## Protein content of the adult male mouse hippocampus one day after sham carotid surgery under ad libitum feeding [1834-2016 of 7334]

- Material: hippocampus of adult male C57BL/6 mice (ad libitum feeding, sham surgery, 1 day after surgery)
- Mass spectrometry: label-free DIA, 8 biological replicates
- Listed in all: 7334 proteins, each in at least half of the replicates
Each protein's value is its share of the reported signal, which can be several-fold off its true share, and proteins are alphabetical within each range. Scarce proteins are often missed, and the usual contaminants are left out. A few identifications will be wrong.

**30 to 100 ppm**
{"symbol": "Abce1", "protein_id": "P61222", "description": "ATP-binding cassette sub-family E member 1"}
{"symbol": "Acadvl", "protein_id": "P50544", "description": "Very long-chain specific acyl-CoA dehydrogenase, mitochondrial"}
{"symbol": "Acot11", "protein_id": "Q8VHQ9", "description": "Acyl-coenzyme A thioesterase 11"}
{"symbol": "Acsl3", "protein_id": "Q9CZW4", "description": "Fatty acid CoA ligase Acsl3"}
{"symbol": "Acss1", "protein_id": "Q99NB1", "description": "Acetyl-coenzyme A synthetase 2-like, mitochondrial"}
{"symbol": "Adprs", "protein_id": "Q8CG72", "description": "ADP-ribosylhydrolase ARH3"}
{"symbol": "Adsl", "protein_id": "P54822", "description": "Adenylosuccinate lyase"}
{"symbol": "Ajm1", "protein_id": "A2AJA9", "description": "Apical junction component 1 homolog"}
{"symbol": "Anxa11", "protein_id": "P97384", "description": "Annexin A11"}
{"symbol": "Anxa2", "protein_id": "P07356", "description": "Annexin A2"}
{"symbol": "Apbb1", "protein_id": "Q9QXJ1", "description": "Amyloid beta precursor protein binding family B member 1"}
{"symbol": "Apex1", "protein_id": "P28352", "description": "DNA repair nuclease/redox regulator APEX1"}
{"symbol": "Api5", "protein_id": "O35841", "description": "Apoptosis inhibitor 5"}
{"symbol": "Aplp1", "protein_id": "Q03157", "description": "Amyloid beta precursor like protein 1"}
{"symbol": "Apoa1", "protein_id": "Q00623", "description": "Apolipoprotein A-I"}
{"symbol": "Armc1", "protein_id": "Q9D7A8", "description": "Armadillo repeat-containing protein 1"}
{"symbol": "Astn1", "protein_id": "Q61137", "description": "Astrotactin-1"}
{"symbol": "Atg3", "protein_id": "Q9CPX6", "description": "Ubiquitin-like-conjugating enzyme ATG3"}
{"symbol": "Atl2", "protein_id": "Q6PA06", "description": "Atlastin-2"}
{"symbol": "Atp6v1g1", "protein_id": "Q9CR51", "description": "V-type proton ATPase subunit G 1"}
{"symbol": "Atp9a", "protein_id": "O70228", "description": "Probable phospholipid-transporting ATPase IIA"}
{"symbol": "Atpaf1", "protein_id": "Q811I0", "description": "ATP synthase mitochondrial F1 complex assembly factor 1"}
{"symbol": "Babam2", "protein_id": "Q8K3W0", "description": "BRISC and BRCA1-A complex member 2"}
{"symbol": "Banf1", "protein_id": "O54962", "description": "Barrier-to-autointegration factor"}
{"symbol": "Bcl2l13", "protein_id": "P59017", "description": "Bcl-2-like protein 13"}
{"symbol": "Bri3bp", "protein_id": "Q8BXV2", "description": "BRI3-binding protein"}
{"symbol": "C1qb", "protein_id": "P14106", "description": "Complement C1q subcomponent subunit B"}
{"symbol": "Cacna1e", "protein_id": "Q61290", "description": "Voltage-dependent R-type calcium channel subunit alpha-1E"}
{"symbol": "Cacng8", "protein_id": "Q8VHW2", "description": "Voltage-dependent calcium channel gamma-8 subunit"}
{"symbol": "Cad", "protein_id": "B2RQC6", "description": "Multifunctional protein CAD"}
{"symbol": "Camk4", "protein_id": "P08414", "description": "Calcium/calmodulin-dependent protein kinase type IV"}
{"symbol": "Capns1", "protein_id": "O88456", "description": "Calpain small subunit 1"}
{"symbol": "Cat", "protein_id": "P24270", "description": "Catalase"}
{"symbol": "Ccar2", "protein_id": "Q8VDP4", "description": "Cell cycle and apoptosis regulator protein 2"}
{"symbol": "Celf1", "protein_id": "P28659", "description": "CUGBP Elav-like family member 1"}
{"symbol": "Chmp2a", "protein_id": "Q9DB34", "description": "Charged multivesicular body protein 2a"}
{"symbol": "Cmbl", "protein_id": "Q8R1G2", "description": "Carboxymethylenebutenolidase homolog"}
{"symbol": "Cmpk2", "protein_id": "Q3U5Q7", "description": "UMP-CMP kinase 2, mitochondrial"}
{"symbol": "Cox6a1", "protein_id": "P43024", "description": "Cytochrome c oxidase subunit 6A1, mitochondrial"}
{"symbol": "Cpne2", "protein_id": "P59108", "description": "Copine-2"}
{"symbol": "Cstb", "protein_id": "Q62426", "description": "Cystatin-B"}
{"symbol": "Cul2", "protein_id": "Q9D4H8", "description": "Cullin-2"}
{"symbol": "Dcps", "protein_id": "Q9DAR7", "description": "m7GpppX diphosphatase"}
{"symbol": "Ddi2", "protein_id": "A2ADY9", "description": "Protein DDI1 homolog 2"}
{"symbol": "Dhx15", "protein_id": "O35286", "description": "ATP-dependent RNA helicase DHX15"}
{"symbol": "Dlgap2", "protein_id": "Q8BJ42", "description": "Disks large-associated protein 2"}
{"symbol": "Dlgap4", "protein_id": "B1AZP2", "description": "Disks large-associated protein 4"}
{"symbol": "Dpp3", "protein_id": "Q99KK7", "description": "Dipeptidyl peptidase 3"}
{"symbol": "Efr3b", "protein_id": "Q6ZQ18", "description": "Protein EFR3 homolog B"}
{"symbol": "Eftud2", "protein_id": "O08810", "description": "116 kDa U5 small nuclear ribonucleoprotein component"}
{"symbol": "Ehd1", "protein_id": "Q9WVK4", "description": "EH domain-containing protein 1"}
{"symbol": "Ehd4", "protein_id": "Q9EQP2", "description": "EH domain-containing protein 4"}
{"symbol": "Eif2s2", "protein_id": "Q99L45", "description": "Eukaryotic translation initiation factor 2 subunit 2"}
{"symbol": "Eif3f", "protein_id": "Q9DCH4", "description": "Eukaryotic translation initiation factor 3 subunit F"}
{"symbol": "Eif4g1", "protein_id": "Q6NZJ6", "description": "Eukaryotic translation initiation factor 4 gamma 1"}
{"symbol": "Eipr1", "protein_id": "Q8K0G5", "description": "EARP and GARP complex-interacting protein 1"}
{"symbol": "Enah", "protein_id": "Q03173", "description": "Protein enabled homolog"}
{"symbol": "Enpp6", "protein_id": "Q8BGN3", "description": "Glycerophosphocholine cholinephosphodiesterase ENPP6"}
{"symbol": "Ergic1", "protein_id": "Q9DC16", "description": "Endoplasmic reticulum-Golgi intermediate compartment protein 1"}
{"symbol": "Exoc5", "protein_id": "Q3TPX4", "description": "Exocyst complex component 5"}
{"symbol": "Fam177a1", "protein_id": "Q8BR63", "description": "Protein FAM177A1"}
{"symbol": "Fam210a", "protein_id": "Q8BGY7", "description": "Protein FAM210A"}
{"symbol": "Fn3krp", "protein_id": "Q8K274", "description": "Ketosamine-3-kinase"}
{"symbol": "Fsd1", "protein_id": "Q7TPM6", "description": "Fibronectin type III and SPRY domain-containing protein 1"}
{"symbol": "Fyn", "protein_id": "P39688", "description": "Tyrosine-protein kinase Fyn"}
{"symbol": "Gas7", "protein_id": "Q60780", "description": "Growth arrest-specific protein 7"}
{"symbol": "Ggct", "protein_id": "Q9D7X8", "description": "Gamma-glutamylcyclotransferase"}
{"symbol": "Ggt7", "protein_id": "Q99JP7", "description": "Glutathione hydrolase 7"}
{"symbol": "Gmpr", "protein_id": "Q9DCZ1", "description": "GMP reductase 1"}
{"symbol": "Gsk3a", "protein_id": "Q2NL51", "description": "Glycogen synthase kinase-3 alpha"}
{"symbol": "Gsn", "protein_id": "P13020", "description": "Gelsolin"}
{"symbol": "Gstm7", "protein_id": "Q80W21", "description": "Glutathione S-transferase Mu 7"}
{"symbol": "Gucy1b1", "protein_id": "O54865", "description": "Guanylate cyclase soluble subunit beta-1"}
{"symbol": "Gyg1", "protein_id": "Q9R062", "description": "Glycogenin-1"}
{"symbol": "H2ax", "protein_id": "P27661", "description": "Histone H2AX"}
{"symbol": "Hdac2", "protein_id": "P70288", "description": "Histone deacetylase 2"}
{"symbol": "Hmgcl", "protein_id": "P38060", "description": "Hydroxymethylglutaryl-CoA lyase, mitochondrial"}
{"symbol": "Hsd11b1", "protein_id": "P50172", "description": "11-beta-hydroxysteroid dehydrogenase 1"}
{"symbol": "Hycc2", "protein_id": "Q8C729", "description": "Hyccin 2"}
{"symbol": "Iars1", "protein_id": "Q8BU30", "description": "Isoleucine--tRNA ligase, cytoplasmic"}
{"symbol": "Iqgap2", "protein_id": "Q3UQ44", "description": "Ras GTPase-activating-like protein IQGAP2"}
{"symbol": "Itch", "protein_id": "Q8C863", "description": "E3 ubiquitin-protein ligase Itchy"}
{"symbol": "Jup", "protein_id": "Q02257", "description": "Junction plakoglobin"}
{"symbol": "Khdrbs1", "protein_id": "Q60749", "description": "KH domain-containing, RNA-binding, signal transduction-associated protein 1"}
{"symbol": "Kif5b", "protein_id": "Q61768", "description": "Kinesin-1 heavy chain"}
{"symbol": "Kpna1", "protein_id": "Q60960", "description": "Importin subunit alpha-5"}
{"symbol": "Krt8", "protein_id": "P11679", "description": "Keratin, type II cytoskeletal 8"}
{"symbol": "Lars1", "protein_id": "Q8BMJ2", "description": "Leucine--tRNA ligase, cytoplasmic"}
{"symbol": "Lgi2", "protein_id": "Q8K4Z0", "description": "Leucine-rich repeat LGI family member 2"}
{"symbol": "Lman2", "protein_id": "Q9DBH5", "description": "Vesicular integral-membrane protein VIP36"}
{"symbol": "Lnpk", "protein_id": "Q7TQ95", "description": "Endoplasmic reticulum junction formation protein lunapark"}
{"symbol": "Lrrc47", "protein_id": "Q505F5", "description": "Leucine-rich repeat-containing protein 47"}
{"symbol": "Lsm3", "protein_id": "P62311", "description": "U6 snRNA-associated Sm-like protein LSm3"}
{"symbol": "Map7d1", "protein_id": "A2AJI0", "description": "MAP7 domain-containing protein 1"}
{"symbol": "Mapk8ip3", "protein_id": "Q9ESN9", "description": "C-Jun-amino-terminal kinase-interacting protein 3"}
{"symbol": "Mark4", "protein_id": "Q8CIP4", "description": "MAP/microtubule affinity-regulating kinase 4"}
{"symbol": "Mat2b", "protein_id": "Q99LB6", "description": "Methionine adenosyltransferase 2 subunit beta"}
{"symbol": "Mblac2", "protein_id": "Q8BL86", "description": "Acyl-coenzyme A thioesterase MBLAC2"}
{"symbol": "Mdp1", "protein_id": "Q9D967", "description": "Magnesium-dependent phosphatase 1"}
{"symbol": "Mib2", "protein_id": "Q8R516", "description": "E3 ubiquitin-protein ligase MIB2"}
{"symbol": "Mmut", "protein_id": "P16332", "description": "Methylmalonyl-CoA mutase, mitochondrial"}
{"symbol": "Mpdu1", "protein_id": "Q9R0Q9", "description": "Mannose-P-dolichol utilization defect 1 protein"}
{"symbol": "Mrpl11", "protein_id": "Q9CQF0", "description": "Large ribosomal subunit protein uL11m"}
{"symbol": "Mtatp8", "protein_id": "P03930", "description": "ATP synthase F(0) complex subunit 8"}
{"symbol": "Mtmr1", "protein_id": "Q9Z2C4", "description": "Phosphatidylinositol-3-phosphate phosphatase MTMR1"}
{"symbol": "Mtmr2", "protein_id": "Q9Z2D1", "description": "Phosphatidylinositol-3,5-bisphosphate 3-phosphatase MTMR2"}
{"symbol": "Mtor", "protein_id": "Q9JLN9", "description": "Serine/threonine-protein kinase mTOR"}
{"symbol": "Nagk", "protein_id": "Q9QZ08", "description": "N-acetyl-D-glucosamine kinase"}
{"symbol": "Nans", "protein_id": "Q99J77", "description": "N-acetylneuraminate-9-phosphate synthase"}
{"symbol": "Ndufa3", "protein_id": "Q9CQ91", "description": "NADH dehydrogenase [ubiquinone] 1 alpha subcomplex subunit 3"}
{"symbol": "Nedd4l", "protein_id": "Q8CFI0", "description": "E3 ubiquitin-protein ligase NEDD4-like"}
{"symbol": "Nsmf", "protein_id": "Q99NF2", "description": "NMDA receptor synaptonuclear signaling and neuronal migration factor"}
{"symbol": "Nudt16", "protein_id": "Q6P3D0", "description": "U8 snoRNA-decapping enzyme"}
{"symbol": "Nudt2", "protein_id": "P56380", "description": "Bis(5'-nucleosyl)-tetraphosphatase [asymmetrical]"}
{"symbol": "Nudt21", "protein_id": "Q9CQF3", "description": "Cleavage and polyadenylation specificity factor subunit 5"}
{"symbol": "Osbp", "protein_id": "Q3B7Z2", "description": "Oxysterol-binding protein 1"}
{"symbol": "Oxsr1", "protein_id": "Q6P9R2", "description": "Serine/threonine-protein kinase OSR1"}
{"symbol": "Pabpc4", "protein_id": "Q6PHQ9", "description": "Polyadenylate-binding protein"}
{"symbol": "Pcbp3", "protein_id": "P57722", "description": "Poly(rC)-binding protein 3"}
{"symbol": "Pcyox1l", "protein_id": "Q8C7K6", "description": "Prenylcysteine oxidase 1-like"}
{"symbol": "Pcyt2", "protein_id": "Q922E4", "description": "Ethanolamine-phosphate cytidylyltransferase"}
{"symbol": "Pdk2", "protein_id": "Q9JK42", "description": "[Pyruvate dehydrogenase (acetyl-transferring)] kinase isozyme 2, mitochondrial"}
{"symbol": "Pdxdc1", "protein_id": "Q99K01", "description": "Pyridoxal-dependent decarboxylase domain-containing protein 1"}
{"symbol": "Pfdn6", "protein_id": "Q03958", "description": "Prefoldin subunit 6"}
{"symbol": "Phpt1", "protein_id": "Q9DAK9", "description": "14 kDa phosphohistidine phosphatase"}
{"symbol": "Pick1", "protein_id": "Q62083", "description": "PRKCA-binding protein"}
{"symbol": "Plch2", "protein_id": "A2AP18", "description": "1-phosphatidylinositol 4,5-bisphosphate phosphodiesterase eta-2"}
{"symbol": "Plxna1", "protein_id": "P70206", "description": "Plexin-A1"}
{"symbol": "Pmpca", "protein_id": "Q9DC61", "description": "Mitochondrial-processing peptidase subunit alpha"}
{"symbol": "Ppm1b", "protein_id": "P36993", "description": "Protein phosphatase 1B"}
{"symbol": "Ppm1f", "protein_id": "Q8CGA0", "description": "Protein phosphatase 1F"}
{"symbol": "Ppp6c", "protein_id": "Q9CQR6", "description": "Serine/threonine-protein phosphatase 6 catalytic subunit"}
{"symbol": "Preb", "protein_id": "Q9WUQ2", "description": "Guanine nucleotide-exchange factor SEC12"}
{"symbol": "Ptk2", "protein_id": "P34152", "description": "Focal adhesion kinase 1"}
{"symbol": "Ptn", "protein_id": "P63089", "description": "Pleiotrophin"}
{"symbol": "Ptpn9", "protein_id": "O35239", "description": "Tyrosine-protein phosphatase non-receptor type 9"}
{"symbol": "Purg", "protein_id": "Q8R4E6", "description": "Purine-rich element-binding protein gamma"}
{"symbol": "Rab24", "protein_id": "P35290", "description": "Ras-related protein Rab-24"}
{"symbol": "Rab31", "protein_id": "Q921E2", "description": "Ras-related protein Rab-31"}
{"symbol": "Ralgapb", "protein_id": "Q8BQZ4", "description": "Ral GTPase-activating protein subunit beta"}
{"symbol": "Rgs14", "protein_id": "P97492", "description": "Regulator of G-protein signaling 14"}
{"symbol": "Rgs7bp", "protein_id": "Q8BQP9", "description": "Regulator of G-protein signaling 7-binding protein"}
{"symbol": "RO60", "protein_id": "O08848", "description": "RNA-binding protein Ro60"}
{"symbol": "Rpl36", "protein_id": "P47964", "description": "Large ribosomal subunit protein eL36"}
{"symbol": "Rps27l", "protein_id": "Q6ZWY3", "description": "Small ribosomal subunit protein eS27-like"}
{"symbol": "Ruvbl1", "protein_id": "P60122", "description": "RuvB-like 1"}
{"symbol": "Sbno1", "protein_id": "Q689Z5", "description": "Protein strawberry notch homolog 1"}
{"symbol": "Scn2b", "protein_id": "Q56A07", "description": "Sodium channel regulatory subunit beta-2"}
{"symbol": "Scrn3", "protein_id": "Q3TMH2", "description": "Secernin-3"}
{"symbol": "Sec63", "protein_id": "Q8VHE0", "description": "Translocation protein SEC63 homolog"}
{"symbol": "Sez6l2", "protein_id": "Q4V9Z5", "description": "Seizure 6-like protein 2"}
{"symbol": "Sf1", "protein_id": "Q64213", "description": "Splicing factor 1"}
{"symbol": "Sf3b1", "protein_id": "Q99NB9", "description": "Splicing factor 3B subunit 1"}
{"symbol": "Skic2", "protein_id": "Q6NZR5", "description": "Superkiller complex protein 2"}
{"symbol": "Slc24a2", "protein_id": "Q8BUN9", "description": "Sodium/potassium/calcium exchanger 2"}
{"symbol": "Slk", "protein_id": "O54988", "description": "STE20-like serine/threonine-protein kinase"}
{"symbol": "Sms", "protein_id": "P97355", "description": "Spermine synthase"}
{"symbol": "Smyd5", "protein_id": "Q3TYX3", "description": "Protein-lysine N-trimethyltransferase SMYD5"}
{"symbol": "Snrnp200", "protein_id": "Q6P4T2", "description": "U5 small nuclear ribonucleoprotein 200 kDa helicase"}
{"symbol": "Snx5", "protein_id": "Q9D8U8", "description": "Sorting nexin-5"}
{"symbol": "Sparcl1", "protein_id": "P70663", "description": "SPARC-like protein 1"}
{"symbol": "Ssr1", "protein_id": "Q9CY50", "description": "Translocon-associated protein subunit alpha"}
{"symbol": "Stam", "protein_id": "P70297", "description": "Signal transducing adapter molecule 1"}
{"symbol": "Strip1", "protein_id": "Q8C079", "description": "Striatin-interacting protein 1"}
{"symbol": "Strn3", "protein_id": "Q9ERG2", "description": "Striatin-3"}
{"symbol": "Stub1", "protein_id": "Q9WUD1", "description": "E3 ubiquitin-protein ligase CHIP"}
{"symbol": "Svip", "protein_id": "Q3UZP4", "description": "Small VCP/p97-interacting protein"}
{"symbol": "Syt2", "protein_id": "P46097", "description": "Synaptotagmin-2"}
{"symbol": "Tbcb", "protein_id": "Q9D1E6", "description": "Tubulin-folding cofactor B"}
{"symbol": "Tfam", "protein_id": "P40630", "description": "Transcription factor A, mitochondrial"}
{"symbol": "Tfrc", "protein_id": "Q62351", "description": "Transferrin receptor protein 1"}
{"symbol": "Timm50", "protein_id": "Q9D880", "description": "Mitochondrial import inner membrane translocase subunit TIM50"}
{"symbol": "Tmx3", "protein_id": "Q8BXZ1", "description": "Protein disulfide-isomerase TMX3"}
{"symbol": "Tra2a", "protein_id": "Q6PFR5", "description": "Transformer-2 protein homolog alpha"}
{"symbol": "Trappc1", "protein_id": "Q5NCF2", "description": "Trafficking protein particle complex subunit 1"}
{"symbol": "Trim9", "protein_id": "Q8C7M3", "description": "E3 ubiquitin-protein ligase TRIM9"}
{"symbol": "Tspyl4", "protein_id": "Q8VD63", "description": "Testis-specific Y-encoded-like protein 4"}
{"symbol": "Uggt1", "protein_id": "Q6P5E4", "description": "UDP-glucose:glycoprotein glucosyltransferase 1"}
{"symbol": "Vbp1", "protein_id": "P61759", "description": "Prefoldin subunit 3"}
{"symbol": "Vcpip1", "protein_id": "Q8CDG3", "description": "Deubiquitinating protein VCPIP1"}
{"symbol": "Washc4", "protein_id": "Q3UMB9", "description": "WASH complex subunit 4"}
{"symbol": "Wdr44", "protein_id": "Q6NVE8", "description": "WD repeat-containing protein 44"}
{"symbol": "Wdr77", "protein_id": "Q99J09", "description": "Methylosome protein WDR77"}